**Adenosine treatment of cultured human testicular peritubular cells**

Peritubular cells form the contractile wall of human seminiferous tubules and are increasingly seen as a source of immune and inflammatory signals in the testis. Extracellular purines such as ATP and its breakdown product adenosine act on these cells through purinergic receptors; adenosine signals through the P1 (A1, A2A, A2B, A3) receptor family. Cells cultured from several men were exposed to 1 mM adenosine for 24 hours and compared with untreated cells from the same donors.

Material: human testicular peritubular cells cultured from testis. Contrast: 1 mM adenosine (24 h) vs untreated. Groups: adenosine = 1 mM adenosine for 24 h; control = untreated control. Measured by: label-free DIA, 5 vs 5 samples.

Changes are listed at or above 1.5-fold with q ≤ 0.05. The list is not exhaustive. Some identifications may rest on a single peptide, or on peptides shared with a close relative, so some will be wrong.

Of 3972 proteins tested, 2 were higher and none lower in “adenosine” than in “control”.

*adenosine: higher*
Gene name	Name	Factor	q
IL33	Interleukin-33	6.1x	0.03
SQSTM1	Sequestosome-1	1.8x	0.01

The clearest changes were a roughly sixfold rise in interleukin-33, an IL-1-family alarmin that signals through the ST2 receptor and can shape local immune responses, and a modest rise in sequestosome-1 (p62), an autophagy cargo receptor and stress-signalling scaffold.